== Protein abundance in human MCF-7 breast cancer cell lysate [1-462 of 4621] ==

MCF-7 is an estrogen receptor-positive breast adenocarcinoma cell line with luminal epithelial features. Whole-cell pellets were lysed in urea, digested with trypsin and analysed by label-free mass spectrometry. The aim was to rank protein abundance and compare content of the tyrosine phosphatase PTP1B, a negative regulator of insulin signalling, across human cell lines.

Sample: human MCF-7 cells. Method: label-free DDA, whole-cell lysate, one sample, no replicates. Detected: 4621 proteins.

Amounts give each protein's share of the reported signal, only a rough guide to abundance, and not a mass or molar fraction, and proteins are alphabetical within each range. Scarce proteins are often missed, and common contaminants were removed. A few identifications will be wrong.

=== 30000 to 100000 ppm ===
ACTB (Actin, cytoplasmic 1) [P60709]; KRT8 (Keratin, type II cytoskeletal 8) [P05787].

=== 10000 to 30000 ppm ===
ALDOA (Fructose-bisphosphate aldolase A) [P04075]; ENO1 (Alpha-enolase) [P06733]; GAPDH (Glyceraldehyde-3-phosphate dehydrogenase) [P04406]; HSPA8 (Heat shock cognate 71 kDa protein) [P11142]; HSPB1 (Heat shock protein beta-1) [P04792]; KRT18 (Keratin, type I cytoskeletal 18) [P05783]; KRT19 (Keratin, type I cytoskeletal 19) [P08727]; PPIA (Peptidyl-prolyl cis-trans isomerase A) [P62937].

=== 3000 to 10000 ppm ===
ACTG1 (Actin, cytoplasmic 2) [P63261]; ACTN4 (Alpha-actinin-4) [O43707]; AGR2 (Anterior gradient protein 2 homolog) [O95994]; CALM1 (Calmodulin-1) [P0DP23]; CALR (Calreticulin) [P27797]; CFL1 (Cofilin-1) [P23528]; CTSD (Cathepsin D) [P07339]; EEF1A1 (Elongation factor 1-alpha 1) [P68104]; EEF1A2 (Elongation factor 1-alpha 2) [Q05639]; EEF2 (Elongation factor 2) [P13639]; H2AC4 (Histone H2A type 1-B/E) [P04908]; H2BC12 (Histone H2B type 1-K) [O60814]; HNRNPA1 (Heterogeneous nuclear ribonucleoprotein A1) [P09651]; HNRNPA2B1 (Heterogeneous nuclear ribonucleoproteins A2/B1) [P22626]; HNRNPC (Heterogeneous nuclear ribonucleoproteins C1/C2) [P07910]; HNRNPD (Heterogeneous nuclear ribonucleoprotein D0) [Q14103]; HNRNPK (Heterogeneous nuclear ribonucleoprotein K) [P61978].
HNRNPU (Heterogeneous nuclear ribonucleoprotein U) [Q00839]; HSP90AA1 (Heat shock protein HSP 90-alpha) [P07900]; HSP90AB1 (Heat shock protein HSP 90-beta) [P08238]; HSPA1A (Heat shock 70 kDa protein 1A) [P0DMV8]; HSPA5 (Endoplasmic reticulum chaperone BiP) [P11021]; HSPA9 (Stress-70 protein, mitochondrial) [P38646]; HSPD1 (60 kDa heat shock protein, mitochondrial) [P10809]; MDH2 (Malate dehydrogenase, mitochondrial) [P40926]; MIF (Macrophage migration inhibitory factor) [P14174]; NCL (Nucleolin) [P19338]; NME1 (Nucleoside diphosphate kinase A) [P15531]; NPM1 (Nucleophosmin) [P06748]; P4HB (Protein disulfide-isomerase) [P07237]; PFN1 (Profilin-1) [P07737]; PGK1 (Phosphoglycerate kinase 1) [P00558]; PKM (Pyruvate kinase PKM) [P14618]; PRDX1 (Peroxiredoxin-1) [Q06830].
RPS27A (Ubiquitin-ribosomal protein eS31 fusion protein) [P62979]; SET (Protein SET) [Q01105]; TPI1 (Triosephosphate isomerase) [P60174]; TUBA1B (Tubulin alpha-1B chain) [P68363]; TUBB3 (Tubulin beta-3 chain) [Q13509]; YWHAE (14-3-3 protein epsilon) [P62258]; YWHAZ (14-3-3 protein zeta/delta) [P63104].

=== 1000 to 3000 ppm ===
AHNAK (Neuroblast differentiation-associated protein AHNAK) [Q09666]; ALDOC (Fructose-bisphosphate aldolase C) [P09972]; ANP32B (Acidic leucine-rich nuclear phosphoprotein 32 family member B) [Q92688]; ARF1 (ADP-ribosylation factor 1) [P84077]; ATIC (Bifunctional purine biosynthesis protein ATIC) [P31939]; ATP5F1A (ATP synthase F(1) complex subunit alpha, mitochondrial) [P25705]; ATP5F1B (ATP synthase F(1) complex subunit beta, mitochondrial) [P06576]; C1QBP (Complement component 1 Q subcomponent-binding protein, mitochondrial) [Q07021]; CA2 (Carbonic anhydrase 2) [P00918]; CANX (Calnexin) [P27824]; CBX3 (Chromobox protein homolog 3) [Q13185]; CLIC1 (Chloride intracellular channel protein 1) [O00299]; CLTC (Clathrin heavy chain 1) [Q00610]; CRABP2 (Cellular retinoic acid-binding protein 2) [P29373]; CS (Citrate synthase, mitochondrial) [O75390]; DDX39B (Spliceosome RNA helicase DDX39B) [Q13838]; DDX5 (Probable ATP-dependent RNA helicase DDX5) [P17844].
DHX9 (ATP-dependent RNA helicase A) [Q08211]; ECH1 (Delta(3,5)-Delta(2,4)-dienoyl-CoA isomerase, mitochondrial) [Q13011]; ECHS1 (Enoyl-CoA hydratase, mitochondrial) [P30084]; EEF1D (Elongation factor 1-delta) [P29692]; EEF1G (Elongation factor 1-gamma) [P26641]; EIF4A1 (Eukaryotic initiation factor 4A-I) [P60842]; EIF5A (Eukaryotic translation initiation factor 5A-1) [P63241]; ERP29 (Endoplasmic reticulum resident protein 29) [P30040]; ETFA (Electron transfer flavoprotein subunit alpha, mitochondrial) [P13804]; FASN (Fatty acid synthase) [P49327]; FBP1 (Fructose-1,6-bisphosphatase 1) [P09467]; FKBP4 (Peptidyl-prolyl cis-trans isomerase FKBP4) [Q02790]; FLNA (Filamin-A) [P21333]; FUS (RNA-binding protein FUS) [P35637]; G6PD (Glucose-6-phosphate 1-dehydrogenase) [P11413]; GANAB (Neutral alpha-glucosidase AB) [Q14697]; GDI2 (Rab GDP dissociation inhibitor beta) [P50395].
GPI (Glucose-6-phosphate isomerase) [P06744]; H1-4 (Histone H1.4) [P10412]; H1-5 (Histone H1.5) [P16401]; H2AZ1 (Histone H2A.Z) [P0C0S5]; H4C1 (Histone H4) [P62805]; HMGB1 (High mobility group protein B1) [P09429]; HNRNPA3 (Heterogeneous nuclear ribonucleoprotein A3) [P51991]; HNRNPAB (Heterogeneous nuclear ribonucleoprotein A/B) [Q99729]; HNRNPF (Heterogeneous nuclear ribonucleoprotein F) [P52597]; HNRNPH1 (Heterogeneous nuclear ribonucleoprotein H) [P31943]; HNRNPL (Heterogeneous nuclear ribonucleoprotein L) [P14866]; HNRNPM (Heterogeneous nuclear ribonucleoprotein M) [P52272]; HNRNPR (Heterogeneous nuclear ribonucleoprotein R) [O43390]; HSD17B10 (3-hydroxyacyl-CoA dehydrogenase type-2) [Q99714]; HSP90B1 (Endoplasmin) [P14625]; HSPE1 (10 kDa heat shock protein, mitochondrial) [P61604]; IDH2 (Isocitrate dehydrogenase [NADP], mitochondrial) [P48735].
ILF2 (Interleukin enhancer-binding factor 2) [Q12905]; ILF3 (Interleukin enhancer-binding factor 3) [Q12906]; ISOC1 (Isochorismatase domain-containing protein 1) [Q96CN7]; LDHA (L-lactate dehydrogenase A chain) [P00338]; LGALS1 (Galectin-1) [P09382]; MCM4 (DNA replication licensing factor MCM4) [P33991]; NADK2 (NAD kinase 2, mitochondrial) [Q4G0N4]; NME2 (Nucleoside diphosphate kinase B) [P22392]; NONO (Non-POU domain-containing octamer-binding protein) [Q15233]; PABPC1 (Polyadenylate-binding protein 1) [P11940]; PARK7 (Parkinson disease protein 7) [Q99497]; PCNA (Proliferating cell nuclear antigen) [P12004]; PDIA3 (Protein disulfide-isomerase A3) [P30101]; PDIA4 (Protein disulfide-isomerase A4) [P13667]; PDIA6 (Protein disulfide-isomerase A6) [Q15084]; PEBP1 (Phosphatidylethanolamine-binding protein 1) [P30086]; PGAM1 (Phosphoglycerate mutase 1) [P18669].
PPIB (Peptidyl-prolyl cis-trans isomerase B) [P23284]; PRDX2 (Peroxiredoxin-2) [P32119]; PRDX5 (Peroxiredoxin-5, mitochondrial) [P30044]; PRDX6 (Peroxiredoxin-6) [P30041]; PRKCSH (Glucosidase 2 subunit beta) [P14314]; PTBP1 (Polypyrimidine tract-binding protein 1) [P26599]; PTGES3 (Prostaglandin E synthase 3) [Q15185]; PTMA (Prothymosin alpha) [P06454]; RAB1A (Ras-related protein Rab-1A) [P62820]; RACK1 (Small ribosomal subunit protein RACK1) [P63244]; RAN (GTP-binding nuclear protein Ran) [P62826]; RBM3 (RNA-binding protein 3) [P98179]; RBMX (RNA-binding motif protein, X chromosome) [P38159]; RPL7A (Large ribosomal subunit protein eL8) [P62424]; RPLP1 (Large ribosomal subunit protein P1) [P05386]; RPLP2 (Large ribosomal subunit protein P2) [P05387]; RPS2 (Small ribosomal subunit protein uS5) [P15880].
RPS3 (Small ribosomal subunit protein uS3) [P23396]; RPS8 (Small ribosomal subunit protein eS8) [P62241]; RPSA (Small ribosomal subunit protein uS2) [P08865]; S100A11 (Protein S100-A11) [P31949]; SFPQ (Splicing factor, proline- and glutamine-rich) [P23246]; SLC25A5 (ADP/ATP translocase 2) [P05141]; SNRPB (Small nuclear ribonucleoprotein-associated proteins B and B') [P14678]; SNRPD3 (Small nuclear ribonucleoprotein Sm D3) [P62318]; SRSF1 (Serine/arginine-rich splicing factor 1) [Q07955]; STIP1 (Stress-induced-phosphoprotein 1) [P31948]; SYNCRIP (Heterogeneous nuclear ribonucleoprotein Q) [O60506]; TAGLN2 (Transgelin-2) [P37802]; TKT (Transketolase) [P29401]; TPM4 (Tropomyosin alpha-4 chain) [P67936]; TRIM28 (Transcription intermediary factor 1-beta) [Q13263]; TUBB (Tubulin beta chain) [P07437]; TUBB4B (Tubulin beta-4B chain) [P68371].
TUFM (Elongation factor Tu, mitochondrial) [P49411]; TXN (Thioredoxin) [P10599]; U2AF2 (Splicing factor U2AF 65 kDa subunit) [P26368]; UBA1 (Ubiquitin-like modifier-activating enzyme 1) [P22314]; UGDH (UDP-glucose 6-dehydrogenase) [O60701]; VCP (Transitional endoplasmic reticulum ATPase) [P55072]; YBX1 (Y-box-binding protein 1) [P67809]; YWHAQ (14-3-3 protein theta) [P27348].

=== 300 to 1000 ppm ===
AARS1 (Alanine--tRNA ligase, cytoplasmic) [P49588]; ACADVL (Very long-chain specific acyl-CoA dehydrogenase, mitochondrial) [P49748]; ACLY (ATP-citrate synthase) [P53396]; ACO2 (Aconitate hydratase, mitochondrial) [Q99798]; ACTL6A (Actin-like protein 6A) [O96019]; ACTN1 (Alpha-actinin-1) [P12814]; ACTR2 (Actin-related protein 2) [P61160]; ACTR3 (Actin-related protein 3) [P61158]; AHCY (Adenosylhomocysteinase) [P23526]; ALDH7A1 (Alpha-aminoadipic semialdehyde dehydrogenase) [P49419]; ALDH9A1 (4-trimethylaminobutyraldehyde dehydrogenase) [P49189]; ALYREF (THO complex subunit 4) [Q86V81]; ANP32A (Acidic leucine-rich nuclear phosphoprotein 32 family member A) [P39687]; ANXA2 (Annexin A2) [P07355]; ANXA5 (Annexin A5) [P08758]; AP2B1 (AP-2 complex subunit beta) [P63010]; APEX1 (DNA repair nuclease/redox regulator APEX1) [P27695]; APMAP (Adipocyte plasma membrane-associated protein) [Q9HDC9]; APRT (Adenine phosphoribosyltransferase) [P07741]; ARHGDIA (Rho GDP-dissociation inhibitor 1) [P52565]; ARPC2 (Actin-related protein 2/3 complex subunit 2) [O15144]; ARPC4 (Actin-related protein 2/3 complex subunit 4) [P59998]; BLVRB (Flavin reductase (NADPH)) [P30043].
BOLA2 (BolA-like protein 2) [Q9H3K6]; CALU (Calumenin) [O43852]; CAND1 (Cullin-associated NEDD8-dissociated protein 1) [Q86VP6]; CAP1 (Adenylyl cyclase-associated protein 1) [Q01518]; CAPN1 (Calpain-1 catalytic subunit) [P07384]; CAPRIN1 (Caprin-1) [Q14444]; CAPZA1 (F-actin-capping protein subunit alpha-1) [P52907]; CAPZA2 (F-actin-capping protein subunit alpha-2) [P47755]; CAPZB (F-actin-capping protein subunit beta) [P47756]; CCAR2 (Cell cycle and apoptosis regulator protein 2) [Q8N163]; CCT2 (T-complex protein 1 subunit beta) [P78371]; CCT3 (T-complex protein 1 subunit gamma) [P49368]; CCT4 (T-complex protein 1 subunit delta) [P50991]; CCT5 (T-complex protein 1 subunit epsilon) [P48643]; CCT6A (T-complex protein 1 subunit zeta) [P40227]; CCT7 (T-complex protein 1 subunit eta) [Q99832]; CCT8 (T-complex protein 1 subunit theta) [P50990]; CDC37 (Hsp90 co-chaperone Cdc37) [Q16543]; CIRBP (Cold-inducible RNA-binding protein) [Q14011]; CORO1B (Coronin-1B) [Q9BR76]; COX5A (Cytochrome c oxidase subunit 5A, mitochondrial) [P20674]; CPSF1 (Cleavage and polyadenylation specificity factor subunit 1) [Q10570]; CPSF6 (Cleavage and polyadenylation specificity factor subunit 6) [Q16630].
CRIP2 (Cysteine-rich protein 2) [P52943]; CSTB (Cystatin-B) [P04080]; CYCS (Cytochrome c) [P99999]; DAZAP1 (DAZ-associated protein 1) [Q96EP5]; DBI (Acyl-CoA-binding protein) [P07108]; DDB1 (DNA damage-binding protein 1) [Q16531]; DDX1 (ATP-dependent RNA helicase DDX1) [Q92499]; DDX17 (Probable ATP-dependent RNA helicase DDX17) [Q92841]; DDX3X (ATP-dependent RNA helicase DDX3X) [O00571]; DECR1 (2,4-dienoyl-CoA reductase [(3E)-enoyl-CoA-producing], mitochondrial) [Q16698]; DHX15 (ATP-dependent RNA helicase DHX15) [O43143]; DLD (Dihydrolipoyl dehydrogenase, mitochondrial) [P09622]; DLST (Dihydrolipoyllysine-residue succinyltransferase component of 2-oxoglutarate dehydrogenase complex, mitochondrial) [P36957]; DPP3 (Dipeptidyl peptidase 3) [Q9NY33]; DSTN (Destrin) [P60981]; DYNC1H1 (Cytoplasmic dynein 1 heavy chain 1) [Q14204]; EEF1B2 (Elongation factor 1-beta) [P24534]; EFTUD2 (116 kDa U5 small nuclear ribonucleoprotein component) [Q15029]; EIF2S3 (Eukaryotic translation initiation factor 2 subunit 3) [P41091]; EIF3B (Eukaryotic translation initiation factor 3 subunit B) [P55884]; EIF4A3 (Eukaryotic initiation factor 4A-III) [P38919]; EIF4H (Eukaryotic translation initiation factor 4H) [Q15056]; ELAVL1 (ELAV-like protein 1) [Q15717].
EPPK1 (Epiplakin) [P58107]; ERH (Enhancer of rudimentary homolog) [P84090]; ERP44 (Endoplasmic reticulum resident protein 44) [Q9BS26]; ETFB (Electron transfer flavoprotein subunit beta) [P38117]; EZR (Ezrin) [P15311]; FH (Fumarate hydratase, mitochondrial) [P07954]; FKBP3 (Peptidyl-prolyl cis-trans isomerase FKBP3) [Q00688]; FLNB (Filamin-B) [O75369]; FUBP1 (Far upstream element-binding protein 1) [Q96AE4]; G3BP1 (Ras GTPase-activating protein-binding protein 1) [Q13283]; GARS1 (Glycine--tRNA ligase) [P41250]; GATD3B (Glutamine amidotransferase-like class 1 domain-containing protein 3B, mitochondrial) [A0A0B4J2D5]; GDI1 (Rab GDP dissociation inhibitor alpha) [P31150]; GLO1 (Lactoylglutathione lyase) [Q04760]; GLUD1 (Glutamate dehydrogenase 1, mitochondrial) [P00367]; GMPS (GMP synthase [glutamine-hydrolyzing]) [P49915]; GSN (Gelsolin) [P06396]; H1-10 (Histone H1.10) [Q92522]; H2AX (Histone H2AX) [P16104]; HADH (Hydroxyacyl-coenzyme A dehydrogenase, mitochondrial) [Q16836]; HADHA (Trifunctional enzyme subunit alpha, mitochondrial) [P40939]; HADHB (Trifunctional enzyme subunit beta, mitochondrial) [P55084]; HCFC1 (Host cell factor 1) [P51610].
HDAC1 (Histone deacetylase 1) [Q13547]; HDGF (Hepatoma-derived growth factor) [P51858]; HEXB (Beta-hexosaminidase subunit beta) [P07686]; HK1 (Hexokinase-1) [P19367]; HMGB3 (High mobility group protein B3) [O15347]; HNRNPA0 (Heterogeneous nuclear ribonucleoprotein A0) [Q13151]; HNRNPDL (Heterogeneous nuclear ribonucleoprotein D-like) [O14979]; HNRNPH2 (Heterogeneous nuclear ribonucleoprotein H2) [P55795]; HNRNPH3 (Heterogeneous nuclear ribonucleoprotein H3) [P31942]; HNRNPUL1 (Heterogeneous nuclear ribonucleoprotein U-like protein 1) [Q9BUJ2]; HNRNPUL2 (Heterogeneous nuclear ribonucleoprotein U-like protein 2) [Q1KMD3]; HPRT1 (Hypoxanthine-guanine phosphoribosyltransferase) [P00492]; HSPA4 (Heat shock 70 kDa protein 4) [P34932]; HSPH1 (Heat shock protein 105 kDa) [Q92598]; HYOU1 (Hypoxia up-regulated protein 1) [Q9Y4L1]; IDH1 (Isocitrate dehydrogenase [NADP] cytoplasmic) [O75874]; IDH3A (Isocitrate dehydrogenase [NAD] subunit alpha, mitochondrial) [P50213]; IQGAP1 (Ras GTPase-activating-like protein IQGAP1) [P46940]; ISOC2 (Isochorismatase domain-containing protein 2) [Q96AB3]; KARS1 (Lysine--tRNA ligase) [Q15046]; KHDRBS1 (KH domain-containing, RNA-binding, signal transduction-associated protein 1) [Q07666]; KHSRP (Far upstream element-binding protein 2) [Q92945]; KPNB1 (Importin subunit beta-1) [Q14974].
KYNU (Kynureninase) [Q16719]; LGALS3 (Galectin-3) [P17931]; LMNA (Prelamin-A/C) [P02545]; LMNB1 (Lamin-B1) [P20700]; LRPPRC (Leucine-rich PPR motif-containing protein, mitochondrial) [P42704]; LRRC59 (Leucine-rich repeat-containing protein 59) [Q96AG4]; MATR3 (Matrin-3) [P43243]; MCCC2 (Methylcrotonoyl-CoA carboxylase beta chain, mitochondrial) [Q9HCC0]; MCM2 (DNA replication licensing factor MCM2) [P49736]; MCM3 (DNA replication licensing factor MCM3) [P25205]; MCM5 (DNA replication licensing factor MCM5) [P33992]; MCM6 (DNA replication licensing factor MCM6) [Q14566]; MCM7 (DNA replication licensing factor MCM7) [P33993]; MDH1 (Malate dehydrogenase, cytoplasmic) [P40925]; MTHFD1 (C-1-tetrahydrofolate synthase, cytoplasmic) [P11586]; MYH9 (Myosin-9) [P35579]; MYL6 (Myosin light polypeptide 6) [P60660]; NACA (Nascent polypeptide-associated complex subunit alpha, muscle-specific form) [E9PAV3]; NANS (N-acetylneuraminate-9-phosphate synthase) [Q9NR45]; NAP1L1 (Nucleosome assembly protein 1-like 1) [P55209]; NDUFAB1 (Acyl carrier protein, mitochondrial) [O14561]; NHERF1 (Na(+)/H(+) exchange regulatory cofactor NHE-RF1) [O14745]; NPEPPS (Puromycin-sensitive aminopeptidase) [P55786].
NUDT21 (Cleavage and polyadenylation specificity factor subunit 5) [O43809]; NUMA1 (Nuclear mitotic apparatus protein 1) [Q14980]; NUTF2 (Nuclear transport factor 2) [P61970]; OGDH (2-oxoglutarate dehydrogenase complex component E1) [Q02218]; OLA1 (Obg-like ATPase 1) [Q9NTK5]; PA2G4 (Proliferation-associated protein 2G4) [Q9UQ80]; PABPN1 (Polyadenylate-binding protein 2) [Q86U42]; PAICS (Bifunctional phosphoribosylaminoimidazole carboxylase/phosphoribosylaminoimidazole succinocarboxamide synthetase) [P22234]; PCBP1 (Poly(rC)-binding protein 1) [Q15365]; PCBP2 (Poly(rC)-binding protein 2) [Q15366]; PCK2 (Phosphoenolpyruvate carboxykinase [GTP], mitochondrial) [Q16822]; PDHB (Pyruvate dehydrogenase E1 component subunit beta, mitochondrial) [P11177]; PDXK (Pyridoxal kinase) [O00764]; PFKP (ATP-dependent 6-phosphofructokinase, platelet type) [Q01813]; PGD (6-phosphogluconate dehydrogenase, decarboxylating) [P52209]; PHB1 (Prohibitin 1) [P35232]; PLEC (Plectin) [Q15149]; PNP (Purine nucleoside phosphorylase) [P00491]; PPA1 (Inorganic pyrophosphatase) [Q15181]; PPA2 (Inorganic pyrophosphatase 2, mitochondrial) [Q9H2U2]; PPIF (Peptidyl-prolyl cis-trans isomerase F, mitochondrial) [P30405]; PPP1CB (Serine/threonine-protein phosphatase PP1-beta catalytic subunit) [P62140]; PPP2CA (Serine/threonine-protein phosphatase 2A catalytic subunit alpha isoform) [P67775].
PPP2R1A (Serine/threonine-protein phosphatase 2A 65 kDa regulatory subunit A alpha isoform) [P30153]; PRDX3 (Thioredoxin-dependent peroxide reductase, mitochondrial) [P30048]; PRKDC (DNA-dependent protein kinase catalytic subunit) [P78527]; PRMT1 (Protein arginine N-methyltransferase 1) [Q99873]; PRPF19 (Pre-mRNA-processing factor 19) [Q9UMS4]; PRPF8 (Pre-mRNA-processing-splicing factor 8) [Q6P2Q9]; PSAP (Prosaposin) [P07602]; PSMA1 (Proteasome subunit alpha type-1) [P25786]; PSMA2 (Proteasome subunit alpha type-2) [P25787]; PSMA3 (Proteasome subunit alpha type-3) [P25788]; PSMA4 (Proteasome subunit alpha type-4) [P25789]; PSMA5 (Proteasome subunit alpha type-5) [P28066]; PSMA6 (Proteasome subunit alpha type-6) [P60900]; PSMA7 (Proteasome subunit alpha type-7) [O14818]; PSMB1 (Proteasome subunit beta type-1) [P20618]; PSMB3 (Proteasome subunit beta type-3) [P49720]; PSMB4 (Proteasome subunit beta type-4) [P28070]; PSMB5 (Proteasome subunit beta type-5) [P28074]; PSMB6 (Proteasome subunit beta type-6) [P28072]; PSMC3 (26S proteasome regulatory subunit 6A) [P17980]; PSME1 (Proteasome activator complex subunit 1) [Q06323]; PSPC1 (Paraspeckle component 1) [Q8WXF1]; PTPA (Serine/threonine-protein phosphatase 2A activator) [Q15257].
PTPN1 (Tyrosine-protein phosphatase non-receptor type 1) [P18031]; PUF60 (Poly(U)-binding-splicing factor PUF60) [Q9UHX1]; RAB11B (Ras-related protein Rab-11B) [Q15907]; RAB14 (Ras-related protein Rab-14) [P61106]; RAB7A (Ras-related protein Rab-7a) [P51149]; RAB8A (Ras-related protein Rab-8A) [P61006]; RAD23B (UV excision repair protein RAD23 homolog B) [P54727]; RANBP1 (Ran-specific GTPase-activating protein) [P43487]; RBBP7 (Histone-binding protein RBBP7) [Q16576]; RCC1 (Regulator of chromosome condensation) [P18754]; RCC2 (Protein RCC2) [Q9P258]; RCN2 (Reticulocalbin-2) [Q14257]; RDX (Radixin) [P35241]; RHOA (Transforming protein RhoA) [P61586]; RNH1 (Ribonuclease inhibitor) [P13489]; RPL10 (Large ribosomal subunit protein uL16) [P27635]; RPL10A (Large ribosomal subunit protein uL1) [P62906]; RPL11 (Large ribosomal subunit protein uL5) [P62913]; RPL12 (Large ribosomal subunit protein uL11) [P30050]; RPL13 (Large ribosomal subunit protein eL13) [P26373]; RPL14 (Large ribosomal subunit protein eL14) [P50914]; RPL15 (Large ribosomal subunit protein eL15) [P61313]; RPL17 (Large ribosomal subunit protein uL22) [P18621].
RPL18 (Large ribosomal subunit protein eL18) [Q07020]; RPL22 (Large ribosomal subunit protein eL22) [P35268]; RPL26 (Large ribosomal subunit protein uL24) [P61254]; RPL27 (Large ribosomal subunit protein eL27) [P61353]; RPL27A (Large ribosomal subunit protein uL15) [P46776]; RPL3 (Large ribosomal subunit protein uL3) [P39023]; RPL30 (Large ribosomal subunit protein eL30) [P62888]; RPL31 (Large ribosomal subunit protein eL31) [P62899]; RPL4 (Large ribosomal subunit protein uL4) [P36578]; RPL5 (Large ribosomal subunit protein uL18) [P46777]; RPL7 (Large ribosomal subunit protein uL30) [P18124]; RPL9 (Large ribosomal subunit protein uL6) [P32969]; RPLP0 (Large ribosomal subunit protein uL10) [P05388]; RPN1 (Dolichyl-diphosphooligosaccharide--protein glycosyltransferase subunit 1) [P04843]; RPS10 (Small ribosomal subunit protein eS10) [P46783]; RPS12 (Small ribosomal subunit protein eS12) [P25398]; RPS13 (Small ribosomal subunit protein uS15) [P62277]; RPS14 (Small ribosomal subunit protein uS11) [P62263]; RPS15A (Small ribosomal subunit protein uS8) [P62244]; RPS16 (Small ribosomal subunit protein uS9) [P62249]; RPS17 (Small ribosomal subunit protein eS17) [P08708]; RPS18 (Small ribosomal subunit protein uS13) [P62269]; RPS19 (Small ribosomal subunit protein eS19) [P39019].
RPS20 (Small ribosomal subunit protein uS10) [P60866]; RPS21 (Small ribosomal subunit protein eS21) [P63220]; RPS24 (Small ribosomal subunit protein eS24) [P62847]; RPS25 (Small ribosomal subunit protein eS25) [P62851]; RPS28 (Small ribosomal subunit protein eS28) [P62857]; RPS3A (Small ribosomal subunit protein eS1) [P61247]; RPS4X (Small ribosomal subunit protein eS4, X isoform) [P62701]; RPS5 (Small ribosomal subunit protein uS7) [P46782]; RPS6 (Small ribosomal subunit protein eS6) [P62753]; RPS7 (Small ribosomal subunit protein eS7) [P62081]; RPS9 (Small ribosomal subunit protein uS4) [P46781]; RTCB (RNA-splicing ligase RtcB homolog) [Q9Y3I0]; RUVBL1 (RuvB-like 1) [Q9Y265]; RUVBL2 (RuvB-like 2) [Q9Y230]; SDHA (Succinate dehydrogenase [ubiquinone] flavoprotein subunit, mitochondrial) [P31040]; SEPTIN2 (Septin-2) [Q15019]; SERBP1 (SERPINE1 mRNA-binding protein 1) [Q8NC51]; SERPINH1 (Serpin H1) [P50454]; SF3A1 (Splicing factor 3A subunit 1) [Q15459]; SF3A3 (Splicing factor 3A subunit 3) [Q12874]; SF3B1 (Splicing factor 3B subunit 1) [O75533]; SF3B2 (Splicing factor 3B subunit 2) [Q13435]; SF3B3 (Splicing factor 3B subunit 3) [Q15393].
SFN (14-3-3 protein sigma) [P31947]; SHMT2 (Serine hydroxymethyltransferase, mitochondrial) [P34897]; SLC25A6 (ADP/ATP translocase 3) [P12236]; SND1 (Staphylococcal nuclease domain-containing protein 1) [Q7KZF4]; SNRNP200 (U5 small nuclear ribonucleoprotein 200 kDa helicase) [O75643]; SNRNP70 (U1 small nuclear ribonucleoprotein 70 kDa) [P08621]; SNRPA (U1 small nuclear ribonucleoprotein A) [P09012]; SNRPA1 (U2 small nuclear ribonucleoprotein A') [P09661]; SNRPD2 (Small nuclear ribonucleoprotein Sm D2) [P62316]; SNRPE (Small nuclear ribonucleoprotein E) [P62304]; SNRPG (Small nuclear ribonucleoprotein G) [P62308]; SRP14 (Signal recognition particle 14 kDa protein) [P37108]; SRSF2 (Serine/arginine-rich splicing factor 2) [Q01130]; SRSF3 (Serine/arginine-rich splicing factor 3) [P84103]; SRSF7 (Serine/arginine-rich splicing factor 7) [Q16629]; SRSF9 (Serine/arginine-rich splicing factor 9) [Q13242]; SSB (Lupus La protein) [P05455]; SSBP1 (Single-stranded DNA-binding protein, mitochondrial) [Q04837]; STARD10 (START domain-containing protein 10) [Q9Y365]; STMN1 (Stathmin) [P16949]; TACO1 (Translational activator of cytochrome c oxidase 1) [Q9BSH4]; TALDO1 (Transaldolase) [P37837]; TARDBP (TAR DNA-binding protein 43) [Q13148].
TCP1 (T-complex protein 1 subunit alpha) [P17987]; TFRC (Transferrin receptor protein 1) [P02786]; TMPO (Lamina-associated polypeptide 2, isoform alpha) [P42166]; TMSB4X (Thymosin beta-4) [P62328]; TPD52L2 (Tumor protein D54) [O43399]; TPM3 (Tropomyosin alpha-3 chain) [P06753]; TPT1 (Translationally-controlled tumor protein) [P13693]; TRA2B (Transformer-2 protein homolog beta) [P62995]; TRAP1 (Heat shock protein 75 kDa, mitochondrial) [Q12931]; TSFM (Elongation factor Ts, mitochondrial) [P43897]; TXNDC5 (Thioredoxin domain-containing protein 5) [Q8NBS9]; U2AF1L5 (Splicing factor U2AF 35 kDa subunit-like protein) [P0DN76]; UBE2V2 (Ubiquitin-conjugating enzyme E2 variant 2) [Q15819]; UPF1 (Regulator of nonsense transcripts 1) [Q92900]; UQCRC2 (Cytochrome b-c1 complex subunit 2, mitochondrial) [P22695]; USP39 (Ubiquitin carboxyl-terminal hydrolase 39) [Q53GS9]; VAPB (Vesicle-associated membrane protein-associated protein B/C) [O95292]; VDAC1 (Non-selective voltage-gated ion channel VDAC1) [P21796]; WDR1 (WD repeat-containing protein 1) [O75083]; XRCC5 (X-ray repair cross-complementing protein 5) [P13010]; XRCC6 (X-ray repair cross-complementing protein 6) [P12956]; XRN2 (5'-3' exoribonuclease 2) [Q9H0D6]; YWHAB (14-3-3 protein beta/alpha) [P31946].
YWHAG (14-3-3 protein gamma) [P61981]; YWHAH (14-3-3 protein eta) [Q04917].

Simple epithelial keratins 8, 18 and 19 rank near the top alongside actin and glycolytic enzymes, as expected for a luminal epithelial carcinoma line. The estrogen-responsive proteins anterior gradient 2 and cathepsin D are also prominent. Vimentin, a mesenchymal marker, sits very low, consistent with the epithelial character of these cells.